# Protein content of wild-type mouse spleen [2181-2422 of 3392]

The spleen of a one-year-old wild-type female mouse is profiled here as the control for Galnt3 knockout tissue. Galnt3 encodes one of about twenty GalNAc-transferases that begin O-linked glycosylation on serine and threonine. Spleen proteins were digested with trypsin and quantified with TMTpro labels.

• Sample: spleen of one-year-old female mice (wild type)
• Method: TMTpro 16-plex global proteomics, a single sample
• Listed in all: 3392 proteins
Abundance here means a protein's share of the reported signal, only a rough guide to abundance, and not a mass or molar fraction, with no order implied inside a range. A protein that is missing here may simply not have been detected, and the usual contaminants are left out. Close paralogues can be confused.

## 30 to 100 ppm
gene	accession	protein_name
Abcb10	Q9JI39	ATP-binding cassette sub-family B member 10, mitochondrial
Abcf3	Q8K268	ATP-binding cassette sub-family F member 3
Acot8	P58137	Acyl-coenzyme A thioesterase 8
Actr10	Q9QZB7	Actin-related protein 10
Agap1	Q8BXK8	Arf-GAP with GTPase, ANK repeat and PH domain-containing protein 1
Ago2	Q8CJG0	Protein argonaute-2
Aldh16a1	Q571I9	Aldehyde dehydrogenase family 16 member A1
Aldh3b1	Q80VQ0	Aldehyde dehydrogenase family 3 member B1
Ampd3	O08739	AMP deaminase 3
Apoo	Q9DCZ4	MICOS complex subunit Mic26
Arhgap25	Q8BYW1	Rho GTPase-activating protein 25
Arhgap26	Q6ZQ82	Rho GTPase-activating protein 26
Arid1a	A2BH40	AT-rich interactive domain-containing protein 1A
Armc6	Q8BNU0	Armadillo repeat-containing protein 6
Ash2l	Q91X20	Set1/Ash2 histone methyltransferase complex subunit ASH2
Bcap29	Q61334	B-cell receptor-associated protein 29
Camk1d	Q8BW96	Calcium/calmodulin-dependent protein kinase type 1D
Cdc73	Q8JZM7	Parafibromin
Chchd4	Q8VEA4	Mitochondrial intermembrane space import and assembly protein 40
Clca3a1	Q9QX15	Calcium-activated chloride channel regulator 3A-1
Clpx	Q9JHS4	ATP-dependent clpX-like chaperone, mitochondrial
Col15a1	O35206	Collagen alpha-1(XV) chain
Coq7	P97478	NADPH-dependent 3-demethoxyubiquinone 3-hydroxylase, mitochondrial
Csnk1d	Q9DC28	Casein kinase I isoform delta
Cstf3	Q99LI7	Cleavage stimulation factor subunit 3
Ctps2	P70303	CTP synthase 2
Cutc	Q9D8X1	Copper homeostasis protein cutC homolog
Cyp2s1	Q9DBX6	Cytochrome P450 2S1
Cyria	Q8BHZ0	CYFIP-related Rac1 interactor A
Dapk2	Q8VDF3	Death-associated protein kinase 2
Dennd4c	A6H8H2	DENN domain-containing protein 4C
Dhrs7	Q9CXR1	Dehydrogenase/reductase SDR family member 7
Dis3l2	Q8CI75	DIS3-like exonuclease 2
Dpy30	Q99LT0	Protein dpy-30 homolog
Dtna	Q9D2N4	Dystrobrevin alpha
Dynlrb1	P62627	Dynein light chain roadblock-type 1
Eef2k	O08796	Eukaryotic elongation factor 2 kinase
Eif4g3	Q80XI3	Eukaryotic translation initiation factor 4 gamma 3
Emb	P21995	Embigin
Emg1	O35130	Ribosomal RNA small subunit methyltransferase NEP1
Endod1	Q8C522	Endonuclease domain-containing 1 protein
F5	O88783	Coagulation factor V
Faf2	Q3TDN2	FAS-associated factor 2
Fbxo22	Q78JE5	F-box only protein 22
Gak	Q99KY4	Cyclin-G-associated kinase
Gdpd1	Q9CRY7	Lysophospholipase D GDPD1
Gfus	P23591	GDP-L-fucose synthase
Gripap1	Q8VD04	GRIP1-associated protein 1
Gsk3a	Q2NL51	Glycogen synthase kinase-3 alpha
Gtf2i	Q9ESZ8	General transcription factor II-I
Gtpbp1	O08582	GTP-binding protein 1
Hacd3	Q8K2C9	Very-long-chain (3R)-3-hydroxyacyl-CoA dehydratase 3
Hint3	Q9CPS6	Adenosine 5'-monophosphoramidase HINT3
Hip1	Q8VD75	Huntingtin-interacting protein 1
Ilvbl	Q8BU33	2-hydroxyacyl-CoA lyase 2
Inf2	Q0GNC1	Inverted formin-2
Irf3	P70671	Interferon regulatory factor 3
Isg15	Q64339	Ubiquitin-like protein ISG15
Itga8	A2ARA8	Integrin alpha-8
Itih3	Q61704	Inter-alpha-trypsin inhibitor heavy chain H3
Itm2b	O89051	Integral membrane protein 2B
Lancl1	O89112	Glutathione S-transferase LANCL1
Lipe	P54310	Hormone-sensitive lipase
Lnpk	Q7TQ95	Endoplasmic reticulum junction formation protein lunapark
Maip1	Q8BHE8	m-AAA protease-interacting protein 1, mitochondrial
Mapk9	Q9WTU6	Mitogen-activated protein kinase 9
Mbl2	P41317	Mannose-binding protein C
Mcm4	P49717	DNA replication licensing factor MCM4
Mcpt4	P21812	Mast cell protease 4
Mfn2	Q80U63	Mitofusin-2
Mrpl21	Q9D1N9	Large ribosomal subunit protein bL21m
Mrps30	Q9D0G0	Large ribosomal subunit protein mL65
Napsa	O09043	Napsin-A
Ndufaf2	Q59J78	NADH dehydrogenase [ubiquinone] 1 alpha subcomplex assembly factor 2
Nexn	Q7TPW1	Nexilin
Nfkb1	P25799	Nuclear factor NF-kappa-B p105 subunit
Ngef	Q8CHT1	Ephexin-1
Nhp2	Q9CRB2	H/ACA ribonucleoprotein complex subunit 2
Nubpl	Q9CWD8	Iron-sulfur cluster transfer protein NUBPL
Nudcd2	Q9CQ48	NudC domain-containing protein 2
Nudt16l1	Q8VHN8	Tudor-interacting repair regulator protein
Nudt5	Q9JKX6	ADP-sugar pyrophosphatase
Nxf1	Q99JX7	Nuclear RNA export factor 1
Osgep	Q8BWU5	tRNA N6-adenosine threonylcarbamoyltransferase
P01843	P01843	Ig lambda-1 chain C region
P4ha1	Q60715	Prolyl 4-hydroxylase subunit alpha-1
Pacs1	Q8K212	Phosphofurin acidic cluster sorting protein 1
Pcyt1a	P49586	Choline-phosphate cytidylyltransferase A
Pex5	O09012	Peroxisomal targeting signal 1 receptor
Pgrmc2	Q80UU9	Membrane-associated progesterone receptor component 2
Pitpnc1	Q8K4R4	Cytoplasmic phosphatidylinositol transfer protein 1
Pitpnm1	O35954	Membrane-associated phosphatidylinositol transfer protein 1
Pkn2	Q8BWW9	Serine/threonine-protein kinase N2
Plcg2	Q8CIH5	1-phosphatidylinositol 4,5-bisphosphate phosphodiesterase gamma-2
Ppcs	Q8VDG5	Phosphopantothenate--cysteine ligase
Ppp2r5a	Q6PD03	Serine/threonine-protein phosphatase 2A 56 kDa regulatory subunit alpha isoform
Prkaa1	Q5EG47	5'-AMP-activated protein kinase catalytic subunit alpha-1
Prpf38b	Q80SY5	Pre-mRNA-splicing factor 38B
Prune1	Q8BIW1	Exopolyphosphatase PRUNE1
Pten	O08586	Phosphatidylinositol 3,4,5-trisphosphate 3-phosphatase and dual-specificity protein phosphatase PTEN
Ptpra	P18052	Receptor-type tyrosine-protein phosphatase alpha
Pycr2	Q922Q4	Pyrroline-5-carboxylate reductase 2
Pym1	Q8CHP5	Partner of Y14 and mago
Qsox1	Q8BND5	Sulfhydryl oxidase 1
Rab31	Q921E2	Ras-related protein Rab-31
Rab3gap1	Q80UJ7	Rab3 GTPase-activating protein catalytic subunit
Rab3gap2	Q8BMG7	Rab3 GTPase-activating protein non-catalytic subunit
Rab3il1	Q8VDV3	Guanine nucleotide exchange factor for Rab-3A
Rai14	Q9EP71	Ankycorbin
Rbm10	Q99KG3	RNA-binding protein 10
Rbm17	Q8JZX4	Splicing factor 45
Rbp4	Q00724	Retinol-binding protein 4
Rraga	Q80X95	Ras-related GTP-binding protein A
Sat2	Q6P8J2	Thialysine N-epsilon-acetyltransferase
Sec61b	Q9CQS8	Protein transport protein Sec61 subunit beta
Slc12a6	Q924N4	Solute carrier family 12 member 6
Slc12a9	Q99MR3	Solute carrier family 12 member 9
Slc25a46	Q9CQS4	Mitochondrial outer membrane protein SLC25A46
Slc30a9	Q5IRJ6	Proton-coupled zinc antiporter SLC30A9, mitochondrial
Smarcb1	Q9Z0H3	SWI/SNF-related matrix-associated actin-dependent regulator of chromatin subfamily B member 1
Snx17	Q8BVL3	Sorting nexin-17
Spryd4	Q91WK1	SPRY domain-containing protein 4
Srr	Q9QZX7	Serine racemase
Srsf9	Q9D0B0	Serine/arginine-rich splicing factor 9
Stk3	Q9JI10	Serine/threonine-protein kinase 3
Strn4	P58404	Striatin-4
Tap1	P21958	Antigen peptide transporter 1
Tars3	Q8BLY2	Threonine--tRNA ligase 2, cytoplasmic
Tgoln1	Q62313	Trans-Golgi network integral membrane protein 1
Tgtp2	Q3T9E4	T-cell-specific guanine nucleotide triphosphate-binding protein 2
Thoc2	B1AZI6	THO complex subunit 2
Timm9	Q9WV98	Mitochondrial import inner membrane translocase subunit Tim9
Tm9sf4	Q8BH24	Transmembrane 9 superfamily member 4
Trappc10	Q3TLI0	Trafficking protein particle complex subunit 10
Trnt1	Q8K1J6	CCA tRNA nucleotidyltransferase 1, mitochondrial
Trpv2	Q9WTR1	Transient receptor potential cation channel subfamily V member 2
Txn2	P97493	Thioredoxin, mitochondrial
Ubxn6	Q99PL6	UBX domain-containing protein 6
Vps37b	Q8R0J7	Vacuolar protein sorting-associated protein 37B
Vti1b	O88384	Vesicle transport through interaction with t-SNAREs homolog 1B
Wapl	Q65Z40	Wings apart-like protein homolog
Wbp2	P97765	WW domain-binding protein 2
Ythdf3	Q8BYK6	YTH domain-containing family protein 3

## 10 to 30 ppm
symbol	accession	name
Aarsd1	Q3THG9	Alanyl-tRNA editing protein Aarsd1
Abcb6	Q9DC29	ATP-binding cassette sub-family B member 6
Acsm5	Q8BGA8	Acyl-coenzyme A synthetase ACSM5, mitochondrial
Adap2	Q8R2V5	Arf-GAP with dual PH domain-containing protein 2
Agap3	Q8VHH5	Arf-GAP with GTPase, ANK repeat and PH domain-containing protein 3
Akr1e2	Q9DCT1	1,5-anhydro-D-fructose reductase
Aldh1a2	Q62148	Retinal dehydrogenase 2
Bag5	Q8CI32	BAG family molecular chaperone regulator 5
Bles03	Q8VD62	UPF0696 protein C11orf68 homolog
Btf3l4	Q9CQH7	Transcription factor BTF3 homolog 4
C1qb	P14106	Complement C1q subcomponent subunit B
Cavin3	Q91VJ2	Caveolae-associated protein 3
Cbfb	Q08024	Core-binding factor subunit beta
Chmp3	Q9CQ10	Charged multivesicular body protein 3
Coa7	Q921H9	Cytochrome c oxidase assembly factor 7
Csnk2a2	O54833	Casein kinase II subunit alpha'
Ctse	P70269	Cathepsin E
Cul4b	A2A432	Cullin-4B
Dad1	P61804	Dolichyl-diphosphooligosaccharide--protein glycosyltransferase subunit DAD1
Dbr1	Q923B1	Lariat debranching enzyme
Dcaf8	Q8N7N5	DDB1- and CUL4-associated factor 8
Dennd3	A2RT67	DENN domain-containing protein 3
Dhcr7	O88455	7-dehydrocholesterol reductase
Diablo	Q9JIQ3	Diablo IAP-binding mitochondrial protein
Dip2b	Q3UH60	Disco-interacting protein 2 homolog B
Eloc	P83940	Elongin-C
Enah	Q03173	Protein enabled homolog
Epm2aip1	Q8VEH5	EPM2A-interacting protein 1
Esam	Q925F2	Endothelial cell-selective adhesion molecule
F11r	O88792	Junctional adhesion molecule A
Fcgrt	Q61559	IgG receptor FcRn large subunit p51
Fhl3	Q9R059	Four and a half LIM domains protein 3
Gne	Q91WG8	Bifunctional UDP-N-acetylglucosamine 2-epimerase/N-acetylmannosamine kinase
Golm1	Q91XA2	Golgi membrane protein 1
H2-Q10	P01898	H-2 class I histocompatibility antigen, Q10 alpha chain
Hypk	Q9CR41	Huntingtin-interacting protein K
Isca2	Q9DCB8	Iron-sulfur cluster assembly 2 homolog, mitochondrial
Lars2	Q8VDC0	Probable leucine--tRNA ligase, mitochondrial
Lifr	P42703	Leukemia inhibitory factor receptor
Macroh2a2	Q8CCK0	Core histone macro-H2A.2
Map1s	Q8C052	Microtubule-associated protein 1S
Mbd3	Q9Z2D8	Methyl-CpG-binding domain protein 3
Mix23	Q8R3Q6	Protein MIX23
Mrpl13	Q9D1P0	Large ribosomal subunit protein uL13m
Mrps26	Q80ZS3	Small ribosomal subunit protein mS26
Myo1g	Q5SUA5	Unconventional myosin-Ig
Nat10	Q8K224	RNA cytidine acetyltransferase
Nat2	P50295	Arylamine N-acetyltransferase 2
Ncbp1	Q3UYV9	Nuclear cap-binding protein subunit 1
Nck1	Q99M51	SH2/SH3 adapter protein Nck1
Ndufaf3	Q9JKL4	NADH dehydrogenase [ubiquinone] 1 alpha subcomplex assembly factor 3
Ndufaf7	Q9CWG8	Protein arginine methyltransferase NDUFAF7, mitochondrial
Necap2	Q9D1J1	Adaptin ear-binding coat-associated protein 2
Nif3l1	Q9EQ80	NIF3-like protein 1
Nutf2	P61971	Nuclear transport factor 2
Oxnad1	Q8VE38	Oxidoreductase NAD-binding domain-containing protein 1
Palmd	Q9JHU2	Palmdelphin
Pdia5	Q921X9	Protein disulfide-isomerase A5
Pdlim4	P70271	PDZ and LIM domain protein 4
Pdp1	Q3UV70	[Pyruvate dehydrogenase [acetyl-transferring]]-phosphatase 1, mitochondrial
Polr2l	P62876	DNA-directed RNA polymerases I, II, and III subunit RPABC5
Ppfibp1	Q8C8U0	Liprin-beta-1
Prkacb	P68181	cAMP-dependent protein kinase catalytic subunit beta
Prpsap1	Q9D0M1	Phosphoribosyl pyrophosphate synthase-associated protein 1
Q9CWU4	Q9CWU4	UPF0690 protein C1orf52 homolog
Rab9a	Q9R0M6	Ras-related protein Rab-9A
Rasgrp2	Q9QUG9	RAS guanyl-releasing protein 2
Rasip1	Q3U0S6	Ras-interacting protein 1
Rbbp7	Q60973	Histone-binding protein RBBP7
Rmdn2	Q8BSE0	Regulator of microtubule dynamics protein 2
Scfd2	Q8BTY8	Sec1 family domain-containing protein 2
Sema4d	O09126	Semaphorin-4D
Sepsecs	Q6P6M7	O-phosphoseryl-tRNA(Sec) selenium transferase
Sh3bgrl2	Q8BG73	SH3 domain-binding glutamic acid-rich-like protein 2
Slc30a1	Q60738	Proton-coupled zinc antiporter SLC30A1
Slc35b2	Q91ZN5	Adenosine 3'-phospho 5'-phosphosulfate transporter 1
Sparc	P07214	SPARC
Srsf10	Q9R0U0	Serine/arginine-rich splicing factor 10
Stam	P70297	Signal transducing adapter molecule 1
Stx16	Q8BVI5	Syntaxin-16
Stxbp5	Q8K400	Syntaxin-binding protein 5
Supt6h	Q62383	Transcription elongation factor SPT6
Taok3	Q8BYC6	Serine/threonine-protein kinase TAO3
Thumpd3	P97770	tRNA (guanine(6)-N(2))-methyltransferase THUMP3
Tiprl	Q8BH58	TIP41-like protein
Tmbim6	Q9D2C7	Bax inhibitor 1
Tmem30a	Q8VEK0	Cell cycle control protein 50A
Top1	Q04750	DNA topoisomerase 1
Trip12	G5E870	E3 ubiquitin-protein ligase TRIP12
Ube2z	Q3UE37	Ubiquitin-conjugating enzyme E2 Z
Ubl4a	P21126	Ubiquitin-like protein 4A
Ubr1	O70481	E3 ubiquitin-protein ligase UBR1
Unc45b	Q8CGY6	Protein unc-45 homolog B
Upf2	A2AT37	Regulator of nonsense transcripts 2
Vipas39	Q8BGQ1	Spermatogenesis-defective protein 39 homolog
Vps13a	Q5H8C4	Intermembrane lipid transfer protein VPS13A
Vps39	Q8R5L3	Vam6/Vps39-like protein
Vta1	Q9CR26	Vacuolar protein sorting-associated protein VTA1 homolog
Zwint	Q9CQU5	Outer kinetochore KNL1 complex subunit ZWINT